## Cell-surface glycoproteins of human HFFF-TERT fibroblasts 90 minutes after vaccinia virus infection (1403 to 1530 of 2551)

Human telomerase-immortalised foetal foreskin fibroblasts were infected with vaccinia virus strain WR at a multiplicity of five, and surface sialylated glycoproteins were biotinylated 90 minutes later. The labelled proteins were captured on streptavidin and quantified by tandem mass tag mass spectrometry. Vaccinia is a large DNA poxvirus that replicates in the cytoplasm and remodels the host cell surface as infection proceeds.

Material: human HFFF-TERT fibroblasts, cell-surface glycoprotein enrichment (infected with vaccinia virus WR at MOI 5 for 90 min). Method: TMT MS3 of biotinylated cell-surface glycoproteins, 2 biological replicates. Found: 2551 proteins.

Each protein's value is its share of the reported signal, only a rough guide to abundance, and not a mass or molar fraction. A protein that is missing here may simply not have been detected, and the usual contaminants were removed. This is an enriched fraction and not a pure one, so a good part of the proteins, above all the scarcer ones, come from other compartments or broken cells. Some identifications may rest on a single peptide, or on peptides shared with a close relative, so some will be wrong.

gene name	organism	amount (ppm)
CCN3	Homo sapiens	36
KPNA3	Homo sapiens	36
ADCY7	Homo sapiens	36
LAMA3	Homo sapiens	36
ADAMTSL4	Homo sapiens	36
TAF4	Homo sapiens	36
CUL2	Homo sapiens	36
RPL21	Homo sapiens	36
ATP6V1H	Homo sapiens	35
CNPY3	Homo sapiens	35
PDLIM5	Homo sapiens	35
ATP6V0A1	Homo sapiens	35
SERPINB6	Homo sapiens	35
RAD23B	Homo sapiens	35
ZDBF2	Homo sapiens	35
XPO7	Homo sapiens	35
RNF167	Homo sapiens	35
PALLD	Homo sapiens	35
STMN1	Homo sapiens	35
CSDE1	Homo sapiens	35
PPA1	Homo sapiens	35
EIF3H	Homo sapiens	35
PCBP1	Homo sapiens	35
CCDC14	Homo sapiens	35
SSR1	Homo sapiens	35
ARMT1	Homo sapiens	35
ST13	Homo sapiens	35
MGARP	Homo sapiens	35
DMKN	Homo sapiens	35
COL5A2	Homo sapiens	35
SACM1L	Homo sapiens	35
CRYBG1	Homo sapiens	35
OPG062	Vaccinia virus	34
CADM4	Homo sapiens	34
KRT8	Homo sapiens	34
PICALM	Homo sapiens	34
RAB3A	Homo sapiens	34
PPP3CA	Homo sapiens	34
CCT5	Homo sapiens	34
EFCAB14	Homo sapiens	34
TMEM214	Homo sapiens	34
CHST3	Homo sapiens	34
TMED4	Homo sapiens	34
SERBP1	Homo sapiens	34
CMPK1	Homo sapiens	33
FMOD	Homo sapiens	33
PPP2R3A	Homo sapiens	33
PLCB1	Homo sapiens	33
TMEM9B	Homo sapiens	33
ACKR3	Homo sapiens	33
MBOAT7	Homo sapiens	33
TRIO	Homo sapiens	33
CPNE7	Homo sapiens	33
AK2	Homo sapiens	33
SNX18	Homo sapiens	33
CAVIN1	Homo sapiens	33
DLGAP4	Homo sapiens	33
ARF5	Homo sapiens	33
MANF	Homo sapiens	33
SMARCAD1	Homo sapiens	33
RPL12	Homo sapiens	33
PCBP2	Homo sapiens	33
ATRX	Homo sapiens	33
MARCKSL1	Homo sapiens	33
NCLN	Homo sapiens	32
DCUN1D3	Homo sapiens	32
SUGT1	Homo sapiens	32
PRKAA1	Homo sapiens	32
ZRANB2	Homo sapiens	32
NID1	Homo sapiens	32
ADGRA3	Homo sapiens	32
TAOK2	Homo sapiens	32
ALG1	Homo sapiens	32
PSMD9	Homo sapiens	32
GALNT6	Homo sapiens	32
HYAL2	Homo sapiens	32
MBNL1	Homo sapiens	32
MESD	Homo sapiens	32
PDLIM1	Homo sapiens	32
TPM2	Homo sapiens	32
DDAH2	Homo sapiens	32
LIMS2	Homo sapiens	32
NAE1	Homo sapiens	32
DLG1	Homo sapiens	32
LRP12	Homo sapiens	32
RPL10	Homo sapiens	31
PSMD11	Homo sapiens	31
RPL8	Homo sapiens	31
COLGALT1	Homo sapiens	31
AP2A2	Homo sapiens	31
RALGPS2	Homo sapiens	31
NARS1	Homo sapiens	31
TAOK1	Homo sapiens	31
UBE2M	Homo sapiens	31
COL16A1	Homo sapiens	31
DISP1	Homo sapiens	31
EIF2B2	Homo sapiens	31
GALK1	Homo sapiens	31
DHRS7	Homo sapiens	31
PIK3C2B	Homo sapiens	31
VAPB	Homo sapiens	30
SCP2	Homo sapiens	30
NPDC1	Homo sapiens	30
MSMO1	Homo sapiens	30
ENPP2	Homo sapiens	30
ARL6IP4	Homo sapiens	30
DNAJC7	Homo sapiens	30
ZFHX3	Homo sapiens	30
KAT2B	Homo sapiens	30
PSMD13	Homo sapiens	30
RIPOR1	Homo sapiens	30
VCAM1	Homo sapiens	30
MTCL2	Homo sapiens	30
ARHGEF40	Homo sapiens	30
NTN4	Homo sapiens	30
TNPO3	Homo sapiens	30
PIK3CB	Homo sapiens	30
UACA	Homo sapiens	30
PPP2R5D	Homo sapiens	30
LONP2	Homo sapiens	30
FABP5	Homo sapiens	29
CBR3	Homo sapiens	29
LSS	Homo sapiens	29
RPL22	Homo sapiens	29
AUP1	Homo sapiens	29
DDOST	Homo sapiens	29
MYL6B	Homo sapiens	29
RABGAP1	Homo sapiens	29